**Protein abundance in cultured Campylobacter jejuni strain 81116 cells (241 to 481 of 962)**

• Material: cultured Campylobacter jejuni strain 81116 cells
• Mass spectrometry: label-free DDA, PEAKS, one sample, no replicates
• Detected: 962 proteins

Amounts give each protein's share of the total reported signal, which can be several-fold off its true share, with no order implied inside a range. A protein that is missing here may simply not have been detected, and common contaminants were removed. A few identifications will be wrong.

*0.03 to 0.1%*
Symbol	Name
accA	Acetyl-coenzyme A carboxylase carboxyl transferase subunit alpha
accC	Biotin carboxylase
argS	Arginine--tRNA ligase
atpH	ATP synthase subunit delta
carA	Carbamoyl phosphate synthase small chain
ceuE	Enterochelin uptake periplasmic binding protein
ciaB	CiaB protein
Cj0020c	Cytochrome C551 peroxidase
Cj0025c	family transmembrane symporter
Cj0037c	Cytochrome C
Cj0092	Periplasmic protein
Cj0093	Periplasmic protein
Cj0114	Periplasmic protein
Cj0131	Peptidase M23 family protein
Cj0150c	Aminotransferase
Cj0229	Acetyltransferase
Cj0265c	Cytochrome C-type haem-binding periplasmic protein
Cj0350	Chemotaxis phosphatase CheX-like domain-containing protein
Cj0372	Glutathionylspermidine synthase
Cj0373	D-2-hydroxyacid dehydrogenase
Cj0397c	Tetratricopeptide repeat protein
Cj0505c	Aminotransferase (DegT family). Functional classification-Misc
Cj0598	Membrane protein
Cj0604	ADP/GDP-polyphosphate phosphotransferase
Cj0653c	Aminopeptidase
Cj0717	ArsC family protein
Cj0776c	Periplasmic protein
Cj0906c	Periplasmic protein
Cj0980	Peptidase
Cj0989	Membrane protein
Cj0992c	Coproporphyrinogen-III oxidase
Cj1020c	Cytochrome C
Cj1164c	Transcription factor zinc-finger domain-containing protein
Cj1178c	Highly acidic protein
Cj1214c	Exporting protein
Cj1215	Peptidase M23 family protein
Cj1227c	Two-component regulator
Cj1270c	2-nitropropane dioxygenase oxidoreductase protein
Cj1289	Possible periplasmic protein
Cj1388	Endoribonuclease L-PSP
Cj1418c	L-glutamine kinase
Cj1516	Periplasmic oxidoreductase
Cj1548c	NADP-dependent alcohol dehydrogenase
Cj1621	Periplasmic protein
Cj1643	Periplasmic protein
clpP	ATP-dependent Clp protease proteolytic subunit
cmeB	Inner membrane efflux transporter CmeB (Multidrug efflux system CmeABC)
cmeC	Outer membrane channel protein CmeC (Multidrug efflux system CmeABC)
ctb	Group 3 truncated hemoglobin ctb
dcd	dCTP deaminase
dsbA	interchange protein DsbA
dsbI	Disulphide bond formation protein
fabD	Malonyl CoA-acyl carrier protein transacylase
fabG	3-oxoacyl-[acyl-carrier-protein] reductase
fbp	Fructose-1,6-bisphosphatase class 1
ffh	signal-recognition-particle GTPase
fliD	Flagellar hook-associated protein 2
fliF	Flagellar M-ring protein
fliH	Flagellar assembly protein FliH
fliW	Flagellar assembly factor FliW
fur	Ferric uptake regulation protein
galU	UTP--glucose-1-phosphate uridylyltransferase
gatA	Glutamyl-tRNA(Gln) amidotransferase subunit A
glmU	Bifunctional protein GlmU
glnH	Glutamine binding periplasmic protein
hemE	Uroporphyrinogen decarboxylase
hisC	Histidinol-phosphate aminotransferase
ilvH	Acetolactate synthase small subunit
infB	Translation initiation factor IF-2
infC	Translation initiation factor IF-3
kdsA	2-dehydro-3-deoxyphosphooctonate aldolase
kpsD	Capsule polysaccharide export system periplasmic protein
kpsE	Capsule polysaccharide export system inner membrane protein
leuS	Leucine--tRNA ligase
livJ	Branched-chain amino-acid ABC transport system periplasmic binding protein
lon	Lon protease
lpxD	UDP-3-O-acylglucosamine N-acyltransferase
lysC	Aspartokinase
lysS	Lysine--tRNA ligase
mapA	Outer membrane lipoprotein MapA
mdh	Probable malate dehydrogenase
mnmA	tRNA-specific 2-thiouridylase MnmA
modA	Molybdate-binding lipoprotein
moeA2	Molybdopterin molybdenumtransferase
motB	Flagellar motor protein
mreB	Cell shape-determining protein MreB
mrp	Iron-sulfur cluster carrier protein
murA	UDP-N-acetylglucosamine 1-carboxyvinyltransferase
nrdA	Ribonucleoside-diphosphate reductase
nrdB	Ribonucleoside-diphosphate reductase subunit beta
nuoG	NADH dehydrogenase I chain G
nusG	Transcription termination/antitermination protein NusG
panC	Pantothenate synthetase
peb1C	Probable ABC transporter ATP-binding protein PEB1C
pepA	Probable cytosol aminopeptidase
pglF	UDP-N-acetyl-alpha-D-glucosamine C6 dehydratase
pseA	Pseudaminic acid biosynthesis PseA protein
purA	Adenylosuccinate synthetase
purC	Phosphoribosylaminoimidazole-succinocarboxamide synthase
purD	Phosphoribosylamine--glycine ligase
purH	Bifunctional purine biosynthesis protein PurH
purL	Phosphoribosylformylglycinamidine synthase subunit PurL
pxpA	5-oxoprolinase subunit A
pyrG	CTP synthase
pyrH	Uridylate kinase
racR	Two-component regulator
ribH	6,7-dimethyl-8-ribityllumazine synthase
rnj	Ribonuclease J
rplK	Large ribosomal subunit protein uL11
rplN	Large ribosomal subunit protein uL14
rplS	Large ribosomal subunit protein bL19
rplT	Large ribosomal subunit protein bL20
rplU	Large ribosomal subunit protein bL21
rplV	Large ribosomal subunit protein uL22
rpsJ	Small ribosomal subunit protein uS10
rpsO	Small ribosomal subunit protein uS15
rpsR	Small ribosomal subunit protein bS18
rpsU	Small ribosomal subunit protein bS21
rpsZ	Small ribosomal subunit protein uS14
secD	Protein translocase subunit SecD
ssb	Single-stranded DNA-binding protein
tal	Transaldolase
thiG	Thiazole synthase
thrS	Threonine--tRNA ligase
topA	DNA topoisomerase 1
trpB	Tryptophan synthase beta chain
trpD	Anthranilate phosphoribosyltransferase
trpE	Anthranilate synthase component I
trpS	Tryptophan--tRNA ligase
tyrS	Tyrosine--tRNA ligase
valS	Valine--tRNA ligase
yidC	Membrane protein insertase YidC

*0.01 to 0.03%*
Gene	Description
argC	N-acetyl-gamma-glutamyl-phosphate reductase
argH	Argininosuccinate lyase
atpE	ATP synthase subunit c
atpF	ATP synthase subunit b
atpG	ATP synthase gamma chain
cbpA	Curved-DNA binding protein
cbrR	Two-component response regulator
Cj0074c	Iron-sulfur protein
Cj0089	Lipoprotein
Cj0118	tRNA(Ile)-lysidine/2-thiocytidine synthase N-terminal domain-containing protein
Cj0152c	Membrane protein
Cj0162c	Periplasmic protein
Cj0202c	DUF4878 domain-containing protein
Cj0203	Citrate transporter
Cj0396c	Lipoprotein
Cj0399	Colicin V production protein homolog
Cj0403	DUF1882 domain-containing protein
Cj0440c	Aminopyrimidine aminohydrolase
Cj0497	Lipoprotein
Cj0515	Periplasmic protein
Cj0554	DUF2891 domain-containing protein
Cj0561c	Periplasmic protein
Cj0573	GatB/Yqey family protein
Cj0592c	Periplasmic protein
Cj0599	OmpA family membrane protein
Cj0701	Protease
Cj0703	DUF3972 domain-containing protein
Cj0716	Phospho-2-dehydro-3-deoxyheptonate aldolase
Cj0770c	NLPA family lipoprotein
Cj0805	Zinc protease
Cj0833c	Oxidoreductase
Cj0909	Periplasmic protein
Cj0946	Lipoprotein
Cj0951c	MCP-domain signal transduction protein
Cj1005c	Membrane bound ATPase
Cj1087c	Peptidase
Cj1094c	Sec translocon accessory complex subunit YajC
Cj1099	Peptidase
Cj1112c	peptide-methionine (R)-S-oxide reductase
Cj1132c	Predicted 3'-5' exonuclease PolB-like domain-containing protein
Cj1162c	Heavy-metal-associated domain protein
Cj1224	Iron-binding protein
Cj1240c	Periplasmic protein
Cj1252	Periplasmic protein
Cj1256c	Membrane protein
Cj1345c	Periplasmic protein
Cj1419c	Methyltransferase
Cj1459	Uncharacterized protein
Cj1465	Flagellar protein FlgN
Cj1501	Putative sulfur carrier protein YedF
Cj1505c	Two-component response regulator (SirA-like protein)
Cj1545c	MdaB protein homolog
Cj1609	Sulfate adenylyltransferase
Cj1639	NifU protein homolog
cmeD	Outer membrane component of efflux system (Multidrug efflux system CmeDEF)
cydA	Cytochrome bd oxidase subunit I
dapB	4-hydroxy-tetrahydrodipicolinate reductase
fdhA	Formate dehydrogenase large subunit (Selenocysteine containing)
flaC	Secreted flagellin C
ftsA	Cell division protein FtsA
gltD	Glutamate synthase (NADPH) small subunit
gltX1	Glutamate--tRNA ligase 1
gmhA1	Phosphoheptose isomerase 1
grpE	Protein GrpE
hemC	Porphobilinogen deaminase
hisS	Histidine--tRNA ligase
hldD	ADP-glyceromanno-heptose 6-epimerase
hypE	Hydrogenase isoenzymes formation protein
ilvD	Dihydroxy-acid dehydratase
katA	Catalase
kdpB	Potassium-transporting ATPase ATP-binding subunit
livF	Branched-chain amino-acid ABC transport system ATP-binding protein
lpxA	Acyl-[acyl-carrier-protein]--UDP-N-acetylglucosamine O-acyltransferase
metG	Methionine--tRNA ligase
metN	Methionine import ATP-binding protein MetN
napB	Periplasmic nitrate reductase electron transfer subunit
pbpA	Penicillin-binding protein
peb2	Major antigenic peptide PEB2
pflA	Paralysed flagellum protein
pfs	Aminodeoxyfutalosine nucleosidase
pgi	Glucose-6-phosphate isomerase
pheA	Bifunctional chorismate mutase/prephenate dehydratase
pheS	Phenylalanine--tRNA ligase alpha subunit
polA	DNA polymerase I
ppk	Polyphosphate kinase
prfA	Peptide chain release factor 1
pseC	UDP-4-amino-4,6-dideoxy-N-acetyl-beta-L-altrosamine transaminase
pseI	Pseudaminic acid synthase
purB	Adenylosuccinate lyase
purF	Amidophosphoribosyltransferase
purQ	Phosphoribosylformylglycinamidine synthase subunit PurQ
pyrE	Orotate phosphoribosyltransferase
rdxA	Nitroreductase
rplW	Large ribosomal subunit protein uL23
rpmA	Large ribosomal subunit protein bL27
rpmC	Large ribosomal subunit protein uL29
rpmG	Large ribosomal subunit protein bL33
rpoD	RNA polymerase sigma factor SigA
rpsD	Small ribosomal subunit protein uS4
rpsK	Small ribosomal subunit protein uS11
rpsM	Small ribosomal subunit protein uS13
rsfS	Ribosomal silencing factor RsfS
sdaA	L-serine dehydratase
sdhA	L-aspartate oxidase
secY	Protein translocase subunit SecY
speA	Arginine decarboxylase
thrC	Threonine synthase
thyX	Flavin-dependent thymidylate synthase
uppS	Isoprenyl transferase